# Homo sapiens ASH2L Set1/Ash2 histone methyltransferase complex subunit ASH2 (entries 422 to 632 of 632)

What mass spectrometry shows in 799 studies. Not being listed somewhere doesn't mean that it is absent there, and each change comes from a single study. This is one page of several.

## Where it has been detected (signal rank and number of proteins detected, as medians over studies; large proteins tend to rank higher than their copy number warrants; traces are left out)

* endometrium | rank 2600 of 4000 (1 study)
* lung endothelial cells | rank 3800 of 8500 (1 study)
* dermal fibroblasts | rank 3300 of 6400 (3 studies, 3000 to 3900)
* SK-OV-3 cells | rank 2900 of 4900 (2 studies)
* AGS cells | rank 3000 of 5300 (3 studies, 2700 to 3800)
* stem cell-derived cardiomyocyte aggregates | rank 2600 of 4000 (1 study)
* liver | rank 3300 of 6300 (2 studies, 3000 to 3600)
* prefrontal cortex | rank 3900 of 8500 (1 study)
* synovial membrane | rank 3500 of 7000 (1 study)
* dermal microvascular endothelial cells | rank 3500 of 6700 (2 studies, 2300 to 4600)
* placenta barrier model | rank 3600 of 7000 (1 study)
* liver spheroids | rank 3300 of 5900 (1 study)
* A431 cells | rank 3800 of 8000 (2 studies, 2800 to 4800)
* liver sinusoidal endothelial cells | rank 3500 of 6800 (1 study)
* BJ-5ta cells | rank 3500 of 6400 (1 study)
* NCI-H292 cells | rank 3400 of 6000 (1 study)
* adrenal gland | rank 3600 of 6900 (2 studies, 3400 to 3800)
* thoracic aorta | rank 3600 of 6800 (1 study)
* articular chondrocytes | rank 3700 of 7200 (1 study)
* monocyte-derived macrophages | rank 3500 of 6200 (2 studies, 3300 to 3600)
* HFFF2 cells | rank 3600 of 6700 (1 study)
* Huh7 xenograft tumor (Homo sapiens with Mus musculus) | rank 2900 of 4400 (1 study)
* CaOV3 cells | rank 3200 of 5000 (1 study)
* cardiac endothelial cells | rank 4100 of 8400 (1 study)
* astrocytes | rank 3100 of 4800 (2 studies, 2600 to 3500)
* LUHMES cells | rank 3100 of 4700 (2 studies, 2400 to 3700)
* keratinocytes | rank 2900 of 4200 (1 study)
* SNU-387 cells | rank 3600 of 6300 (2 studies, 3300 to 3900)
* iPSC-derived astrocytes | rank 3700 of 6800 (4 studies, 3100 to 3900)
* urinary bladder | rank 3100 of 4600 (1 study)
* astrocytes (Homo sapiens with Human immunodeficiency virus 1 with Severe acute respiratory syndrome coronavirus 2) | rank 3400 of 5600 (1 study)
* skull | rank 3300 of 5100 (1 study)
* dentate gyrus | rank 3200 of 4900 (1 study)
* pancreatic cancer cells | rank 3600 of 6300 (3 studies, 1900 to 4100)
* LM3 cells | rank 3300 of 5300 (1 study)
* granulosa cells | rank 3300 of 5200 (2 studies, 3100 to 3600)
* organotypic epidermis | rank 3800 of 6700 (1 study)
* DKFZ-BT40 cells | rank 3500 of 5600 (1 study)
* aortic smooth muscle cells | rank 3400 of 5300 (1 study)
* kidney tubules | rank 3300 of 5000 (1 study)
* jejunal enteroids | rank 3800 of 6700 (1 study)
* A549-ACE2 cells (Homo sapiens with Severe acute respiratory syndrome-related coronavirus) | rank 3500 of 5700 (1 study)
* SK-MEL-239 cells | rank 3200 of 4700 (1 study)
* A375R cells | rank 3500 of 5600 (1 study)
* HCCLM3 cells | rank 3600 of 5800 (1 study)
* OE33 cells | rank 3500 of 5500 (1 study)
* HPAF-II cells | rank 3300 of 4900 (1 study)
* kidney tubulointerstitium | rank 3900 of 6800 (1 study)
* intestinal epithelial cell monolayers | rank 3500 of 5500 (1 study)
* astrocytes (Homo sapiens with Severe acute respiratory syndrome coronavirus 2) | rank 3600 of 5600 (1 study)
* blood outgrowth endothelial cells | rank 4400 of 8300 (1 study)
* myotubes | rank 3400 of 4800 (1 study)
* H1299 cells | rank 4200 of 7500 (2 studies, 3400 to 5000)
* Capan-2 cells | rank 3400 of 4900 (1 study)
* white matter | rank 4000 of 6900 (1 study)
* liver metastasis | rank 4100 of 7000 (1 study)
* SCaBER cells | rank 3600 of 5400 (1 study)
* NCI-H2030 cells | rank 3800 of 6200 (1 study)
* vertebra | rank 3700 of 5700 (1 study)
* HFF-1 cells | rank 4200 of 7200 (2 studies, 2700 to 5700)
* H4 cells | rank 3600 of 5100 (1 study)
* endothelial colony forming cells | rank 4600 of 8300 (1 study)
* A549 cells (Homo sapiens with Influenza B virus) | rank 3700 of 5300 (1 study)
* microglia | rank 4300 of 7200 (1 study)
* RCC4 cells | rank 4000 of 6300 (1 study)
* EGI-1 cells | rank 3900 of 5800 (1 study)
* head and neck squamous cell carcinoma tumor | rank 4900 of 9200 (1 study)
* HUVEC-CS cells | rank 3900 of 5900 (1 study)
* pelvis | rank 3800 of 5400 (1 study)
* SK-MEL-147 cells | rank 4600 of 8000 (1 study)
* exocrine pancreas parenchyma | rank 3900 of 5900 (1 study)
* umbilical vein endothelial cells | rank 3900 of 5900 (3 studies, 1400 to 4200)
* bronchial epithelial cells | rank 3800 of 5500 (1 study)
* kidney | rank 4200 of 6400 (1 study)
* colon goblet cells | rank 4400 of 6800 (1 study)
* jejunal enterocytes | rank 4200 of 6200 (1 study)
* NCI-H1975 cells | rank 4800 of 7900 (1 study)
* jejunal mucosa | rank 4400 of 6400 (1 study)
* BLM cells | rank 5100 of 7700 (1 study)
* cholangiocytes | rank 5200 of 7500 (1 study)

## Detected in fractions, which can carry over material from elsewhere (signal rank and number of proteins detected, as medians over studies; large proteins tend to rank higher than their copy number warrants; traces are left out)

* fetal cortex cerebroids, insoluble extracellular matrix fraction | rank 220 of 2500 (1 study)
* Huh7 cells, nucleus | rank 470 of 4200 (1 study)
* K562 cells, NP-40-soluble fraction | rank 580 of 5400 (1 study)
* RPE1 cells, chromatin | rank 580 of 4600 (1 study)
* HEK293 cells, chromatin | rank 660 of 4500 (1 study)
* naive pluripotent stem cells, chromatin | rank 840 of 5600 (1 study)
* fibroblasts, nucleus | rank 960 of 6600 (1 study)
* fibroblasts, nucleus (Homo sapiens with Murine respirovirus) | rank 960 of 6600 (1 study)
* Jurkat cells, extracellular vesicles | rank 760 of 3600 (1 study)
* HEK293 cells, nucleoplasm | rank 870 of 4000 (1 study)
* KBM-7 cells, chromatin | rank 780 of 3200 (1 study)
* BEAS-2B cells, nucleus | rank 940 of 3600 (1 study)
* foreskin fibroblasts, nucleus | rank 1200 of 4500 (1 study)
* HEK293F cells, nucleus | rank 1300 of 5100 (1 study)
* Huh7 cells, cytoplasm | rank 1500 of 5700 (1 study)

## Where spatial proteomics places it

* nucleus | U2OS cells, NCI-H1568 cells, NCI-H1975 cells, NCI-H2009 cells, NCI-H727 cells, HEK293 cells, THP-1 cells
* nucleosol | HCC827 cells, MCF7 cells, NCI-H322 cells

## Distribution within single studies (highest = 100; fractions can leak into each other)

* HCC1569 cells 100, MCF7 cells 80, HCC1187 cells 77, LCC2 cells 76, down to SK-BR-3 cells 57
* Kupffer cells 100, liver sinusoidal endothelial cells 47, hepatic stellate cells 17, hepatocytes 5
* embryoid bodies 100, induced pluripotent stem cells 72, foreskin fibroblasts 44
* induced pluripotent stem cells 100, RKO cells 58, HT-29 cells 47
* embryoid bodies 100, embryonic stem cells 83, foreskin fibroblasts 55
* embryoid bodies 100, embryonic stem cells 89, foreskin fibroblasts 57
* HEL92.1.7 cells 100, KG-1a cells 83, SET-2 cells 81, ME-1 cells 81, down to OCI-AML2 cells 39
* SK-MEL-3 cells 100, SH-4 cells 71, RPMI-7951 cells 69, SK-MEL-1 cells 67, down to A375 cells 38
* RPMI-8402 cells 100, NALL-1 cells 77, COG-LL-394h cells 75, 380 cells 72, down to CCRF-SB cells 42
* induced pluripotent stem cells 100, iPSC-derived endothelial cells 37, HUVEC 35
* Huh7 cells 100, HepG2 cells 90, Hep3B cells 83, PH5CH hepatocytes 78, down to SNU-387 cells 48
* K562 cells 100, MCF7 cells 53, Jurkat cells 51, SK-MEL-2 cells 50, down to BLM cells 30
* AsPC-1 cells 100, MIA PaCa-2 cells 88, Panc 10.05 cells 65, SW1990 cells 64, down to PANC-1 cells 57
* Huh7 cells 100, HepG2 cells 90, Hep3B cells 83, PH5CH-LTm cells 81, down to SNU-387 cells 48
* GIN8 cells 100, GIN31 cells 95, GIN28 cells 78, astrocytes 35
* fractions of neural stem cells: nucleus 100, whole 47, cytosol 46

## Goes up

* human 22Rv1 prostate cancer cells vs human RWPE-1 benign prostate epithelial cells; 22Rv1 prostate cancer cells vs benign RWPE-1 cells, both in MEM: 1.8× (n=3)
* embryoid bodies differentiated from human hi12 iPSCs vs human hi12 induced pluripotent stem cells; embryoid bodies vs iPSCs: 1.3× (n=3)
* crude chromatin fraction of human HEK293 cells; heat shock vs control: 1.6× (n=3)
* human HEK293 cells; MRPS27 knockout vs wild type: 1.6× (n=4)
* human hematopoietic stem cells cultured ex vivo; day 11 vs day 7 of culture: 1.9× (n=4)
* H9 human embryonic stem cells differentiating into induced neurons by NGN2 induction; day 6 vs day 0 of neuronal differentiation: 1.4× (n=2)
* H9 human embryonic stem cells differentiating into induced neurons by NGN2 induction; day 8 vs day 0 of neuronal differentiation: 1.3× (n=2)
* H9 human embryonic stem cells differentiating into induced neurons by NGN2 induction; day 10 vs day 0 of neuronal differentiation: 1.4× (n=2)
* H9 human embryonic stem cells differentiating into induced neurons by NGN2 induction; day 12 vs day 0 of neuronal differentiation: 1.4× (n=2)
* human induced pluripotent stem cells 201B7 vs human dermal fibroblasts HDF1388 in culture; iPSC 201B7 vs parental dermal fibroblasts: 3.8× (n=3)
* human Ff-I01 iPSCs differentiated into hepatocyte-like cells in 2D culture; day 4 of differentiation vs day 0 iPSCs: 1.4× (n=2)
* liver tissue from patients with hepatocellular carcinoma; hepatocellular carcinoma tumor vs adjacent non-tumor tissue: 2.3× (n=124)
* early-stage non-small cell lung cancer tumours; large cell neuroendocrine carcinoma vs adenocarcinoma: 1.5× (n=10)
* extracellular vesicles secreted by human MOLM-14 acute myeloid leukemia cells; 100 nM crenolanib vs DMSO control: 1.6× (n=3)
* extracellular vesicles secreted by human MOLM-14 acute myeloid leukemia cells; 10 nM crenolanib plus 50 nM HPI-1 vs DMSO control: 1.4× (n=3)
* human SK-MEL-28 melanoma cells; imidazo-pyrazole 3e (72 h) vs DMSO (72 h): 4.7× (n=2)

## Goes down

* human 1BR3-hTERT immortalized fibroblasts; 6 Gy irradiation (48 h) vs untreated, in PBRM1 knockout cells: 1.4× (n=2)
* primary B cells isolated from human peripheral blood and cultured; EBV infection (4 days) vs uninfected: 1.5× (n=3)
* primary B cells isolated from human peripheral blood and cultured; EBV infection (7 days) vs uninfected: 1.4× (n=3)
* primary B cells isolated from human peripheral blood and cultured; EBV infection (14 days) vs uninfected: 1.5× (n=3)
* primary B cells isolated from human peripheral blood and cultured; EBV infection (28 days) vs uninfected: 1.6× (n=3)
* 10-week cortical organoids differentiated from human induced pluripotent stem cells vs human induced pluripotent stem cells (UCLiOO017-A-1 line); cortical organoids (BrainPhys medium) vs undifferentiated iPSCs: 3.3× (n=3)
* human HCT-116 colon cancer cells; CB039 (24 h) vs DMSO: 1.5× (n=4)
* human HCT116 cells; indisulam (24 h) vs DMSO: 1.6× (n=6)
* human induced pluripotent stem cells undergoing hepatogenic differentiation; day 20 of HC3X differentiation vs day 0 undifferentiated: 1.6× (n=4)
* human HT-1080 fibrosarcoma cells; miR-940 overexpression vs control pre-miR transfection: 1.7× (n=4)
* human hTERT RPE-1 retinal pigment epithelial cells; ionizing radiation-induced senescence vs proliferating cells: 3.5× (n=4)
* NP-40-insoluble fraction of human IMR90 lung fibroblasts; replicative senescent vs proliferative, both ATP-supplemented: 1.6× (n=4)
* proliferative early-passage human IMR90 lung fibroblasts; Inflachromene (5 days) vs untreated: 1.7× (n=3)
* human iPSC-derived NGN2-induced glial-free excitatory neurons (igNeurons) differentiated from iPSCs; 9 days of differentiation vs undifferentiated iPSCs: 1.5× (n=3)
* human iPSC-derived NGN2-induced glial-free excitatory neurons (igNeurons) differentiated from iPSCs; day 40 neurons vs undifferentiated iPSCs: 2.3× (n=3)
* human iPSC-derived endothelial cells vs human induced pluripotent stem cells; iPSC-derived endothelial cells (day 21) vs undifferentiated iPSCs: 2.3× (n=3)
* human induced pluripotent stem cells differentiated into keratinocytes in culture; passage 0 vs day 17 of differentiation: 1.6× (n=5)
* human Ff-I01 iPSCs differentiated into hepatocyte-like cells in 2D culture; day 17 of differentiation vs day 0 iPSCs: 1.8× (n=2)
* human Ff-I01 iPSCs differentiated into hepatocyte-like cells in 2D culture; day 21 of differentiation vs day 0 iPSCs: 2.1× (n=3)
* lysosomes isolated by Lyso-IP from human K562 CRISPRi cells (total lysosomal extract); MYLIP knockdown vs non-targeting control: 1.3× (n=3)
* lysosomes isolated by Lyso-IP from human K562 CRISPRi cells (total lysosomal extract); ATP6V1E1 knockdown vs non-targeting control: 2.5× (n=3)
* human LNCaP cells grown in charcoal-stripped serum medium; 10 nM R1881 vs ethanol vehicle: 1.5× (n=3)
* laser-microdissected cells from FFPE lymph node tissue of a patient with composite lymphoma; classical Hodgkin lymphoma cells vs small lymphocytic lymphoma cells: 2.4× (n=4, technical repeats)
* human MDA-MB-231 breast cancer cells; palbociclib (7 days) vs DMSO, in serum-containing medium: 1.8× (n=2)
* human MDA-MB-231 breast cancer cells; palbociclib (7 days) vs DMSO, serum-free medium for the last 24 h: 1.8× (n=3)
* primary human myotubes differentiated in culture from skeletal muscle myoblasts in serum-free medium; day 10 vs day 1 of differentiation, with IGF1: 2.6× (n=4)
* 3D neural stem cell spheroids derived from human SBAD2 iPSCs by neural induction vs human SBAD2 induced pluripotent stem cells; day 21 neural stem cells vs day 0 iPSCs: 2× (n=5)
* pancreatic cells differentiated in vitro from human embryonic stem cell line HUES8; day 59 duct-like organoids vs day 13 pancreatic progenitors: 1.5× (n=3)
* human ReNcell neural stem cells differentiated into neurons; day 18 vs day 0 of neuronal induction, 2D culture: 1.5× (n=2)
* human ReNcell neural stem cells differentiated into neurons; day 18 vs day 0 of neuronal induction, 3D culture: 1.3× (n=2)
* human RPE1 cells arrested in G1 with palbociclib; palbociclib alone (enlarged) vs palbociclib plus Torin1 for 6 days: 1.4× (n=3)
* human SH-SY5Y neuroblastoma cells; differentiation for 10 days vs undifferentiated, wild type: 1.6× (n=3)
* PMA-differentiated human THP-1 macrophages vs human THP-1 cells; PMA-differentiated M0 macrophages vs undifferentiated THP-1 monocytes: 1.8× (n=3)
* human WI-38 fibroblast cells; aging vs control: 2.1×

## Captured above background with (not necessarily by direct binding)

* co-immunoprecipitations from human A549-ACE2 cells; anti-SND1 pull-down vs IgG, uninfected cells: 2.8× (n=2)
* co-immunoprecipitations from human A549-ACE2 cells; anti-SND1 pull-down vs IgG, SARS-CoV-2 infected cells: 3.3× (n=2)
* anti-V5 pull-downs from human COV318 ovarian cancer cells; V5-CT45 pull-down vs V5 alone: quantified only in COV318 V5-CT45 (n=3)
* anti-HA pull-downs from human cultured cells arrested in mitosis with nocodazole and treated with BI-2536; PLK1-3HA pull-down vs control pull-down: 6.5× (n=6)
* anti-EZH1 pull-downs from human fibroblasts vs anti-IgG pull-downs from human fibroblasts; EZH1 pull-down vs IgG control, quiescent cells: quantified only in Quiescent EZH1 (n=3)
* BioID streptavidin pull-downs of BirA*-GR from human Flp-In T-REx 293 cells vs streptavidin pull-downs of BirA* control from human Flp-In T-REx 293 cells; BirA*-GR pull-down vs BirA* alone, both with dexamethasone: 13× (n=2)
* anti-Strep pull-downs from human HEK293 Flp-In T-REx cells inducibly expressing SH-tagged bait; SH-SZT2 pull-down (starved) vs SH-GFP pull-down: 84× (n=6)
* APEX proximity-labelling streptavidin pull-downs from human HEK293 cells expressing mu-opioid receptor; EYA4-APEX vs cytosolic APEX: 6.1× (n=3)
* endogenous immunoprecipitations from human HEK293T cells; ASH2L IP vs IgG control IP: quantified only in ASH2L IP (n=3)
* endogenous immunoprecipitations from human HEK293T cells; RBBP5 IP vs IgG control IP: quantified only in RBBP5 IP (n=3)
* endogenous immunoprecipitations from human HEK293T cells; SETD1A IP vs IgG control IP: quantified only in SETD1A IP (n=3)
* Strep-Tactin pull-downs from human HEK293T cell lysate; H1.2 pull-down vs empty beads: 39× (n=3)
* streptavidin pull-downs of biotinylated proteins from human HEK293T cells; C-terminal BirA-PAX3-FOXO1 proximity labelling vs BirA alone: 5.8× (n=4)
* Strep-tag pull-downs from human HEK293T cell lysate with recombinant H1.2 bait vs Strep-tag pull-downs from human HEK293T cell lysate with no bait protein; H1.2 pull-down vs beads only: quantified only in H1.2 wild-type (n=3)
* anti-FLAG pull-downs from human HEK293T cells; FLAG-Nup50 (aa 1-120) pull-down vs empty vector: quantified only in FLAG-Nup50 1-120 (n=3)
* anti-GFP pull-downs from human HEK293T cells transiently expressing GFP-fusion proteins; GFP-TRIB3 pull-down vs GFP alone: 32× (n=3)
* anti-GFP pull-downs from human HEK293T cells transiently expressing GFP-fusion proteins; GFP-TRIB3 C-terminal deletion pull-down vs GFP alone: 27× (n=3)
* streptavidin pull-downs of biotinylated proteins from human HEK293T cells expressing miniTurbo fusions; ZNF746 miniTurbo pull-down (DMSO) vs NLS-miniTurbo control: quantified only in ZNF746 DMSO (n=3)
* streptavidin pull-downs of biotinylated proteins from live human HEK293T cells expressing APEX2 constructs; APEX2-lamin A fusion vs free APEX2: 3.1× (n=4)
* native mononucleosome chromatin immunoprecipitates from human HEK293T cells; VPS72 antibody IP vs GFP antibody IP: quantified only in VPS72 IP (n=2)
* lysates of interferon-treated, differentiated HBV-replicating HepG2H1.3 cells, pulled down with streptavidin beads; double-stranded DNA oligomer 033 pull-down vs beads only: quantified only in dsDNA 033 (n=4)
* anti-V5 pull-downs from human OVCAR5 ovarian cancer cells; V5-CT45 pull-down vs V5 alone: quantified only in OVCAR5 V5-CT45 (n=3)
* anti-JUN immunoprecipitates from nuclear extracts of human SAOS-2 cells; JUN IP in DMSO-treated cells vs JUN IP in JUN-knockout cells: quantified only in DMSO IP (n=4)
* streptavidin pull-downs from human U2OS Flp-In T-REx cells expressing TurboID fusions, induced with tetracycline for 24 h; TurboID-Δ133p53β pull-down vs TurboID alone: 2.3× (n=3)
* streptavidin pull-downs after antibody-targeted ProtA-Turbo biotinylation in human U937 cells; H3K9me3-targeted ProtA-Turbo vs IgG-targeted control: 2.2× (n=3)
* RIME chromatin pull-downs from human VCaP cells; SUMO2/3 pull-down vs IgG control pull-down, vehicle-treated: 14× (n=3)

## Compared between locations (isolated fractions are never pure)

* Homo sapiens; embryonal carcinoma cells vs foreskin fibroblasts: quantified only in EC cells (n=3)
* Homo sapiens; blood outgrowth endothelial cells vs umbilical vein endothelial cells, both untreated: 1.8× lower (n=3)
* Homo sapiens CD4+ T cells; nucleus vs cytosol, resting cells: 4.1× higher (n=3)
* Homo sapiens cultured cells; nucleus vs cytoplasm in mock-infected cells: 17× higher (n=4)
* Homo sapiens; embryonic stem cells vs foreskin fibroblasts: quantified only in hESCs (n=3)
* Homo sapiens; fibroblasts vs iPSCs: 1.6× lower (n=3)
* Homo sapiens; foreskin fibroblasts vs H9 embryonic stem cells: 1.5× lower (n=3)
* Homo sapiens; foreskin fibroblasts vs HS980 embryonic stem cells: 1.5× lower (n=3)
* Homo sapiens foreskin fibroblasts; nuclear vs cytoplasmic fraction, mock-infected: 19× higher (n=3)
* Homo sapiens HEK293F cells; nuclear fraction vs cytoplasmic fraction: 7.5× higher (n=4)
* Homo sapiens; HT-29 cells vs iPSCs: 2× lower (n=3)
* Homo sapiens; HUVECs vs iPSCs: 2.9× lower (n=3)
* Homo sapiens iPSC-derived cortical neurons; neurites vs somata, wild-type ZNF804A: 2.8× lower (n=5)
* Homo sapiens; liver sinusoidal endothelial cells vs hepatocytes: 9.8× higher (n=3)
* human neural stem cells; nucleus vs whole cell input: 2.2× higher (n=4)
* human neural stem cells; nucleus vs cytosol: 2.2× higher (n=4)
* Homo sapiens; RKO cells vs iPSCs: 1.7× lower (n=3)

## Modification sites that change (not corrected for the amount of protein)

* K216 acetylation (Q9UBL3): human HAP1 cells; MS-275 (3 µM, 24 h) vs untreated: 1.6× higher (n=3)
* K312 acetylation (Q9UBL3): human JJN3 multiple myeloma cells; KANSL2 knockout vs wild type: 1.4× higher (n=4)
* S262 phosphorylation (Q9UBL3): human PANC-1 pancreatic carcinoma cells; vvDD-IL2 vaccinia virus infection vs mock: 1.4× higher (n=4)
* S291 phosphorylation (Q9UBL3): human BL-2 Burkitt lymphoma cells; 30 min anti-IgM stimulation vs unstimulated, both with DMSO solvent: 1.4× lower (n=2)
* S292 phosphorylation (Q9UBL3): human PANC-1 pancreatic carcinoma cells; vvDD-IL2 vaccinia virus infection vs mock: 1.3× higher (n=4)